Psen2 (Presenilin-2) in Rattus norvegicus

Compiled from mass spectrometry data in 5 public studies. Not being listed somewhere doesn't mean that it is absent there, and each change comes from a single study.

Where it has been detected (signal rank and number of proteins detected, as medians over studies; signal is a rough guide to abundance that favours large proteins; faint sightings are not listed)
blood: #470 of 1400 (1 study)
cultured neuronal cells: #2200 of 6300 (1 study)
cardiomyocytes: #2700 of 4000 (1 study)
spinal cord: #3800 of 7100 (1 study)

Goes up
membrane-enriched fraction of rat L6 myoblast cell line differentiated into myotubes; 7-day myotubes vs undifferentiated myoblasts: 1.3-fold (n=3)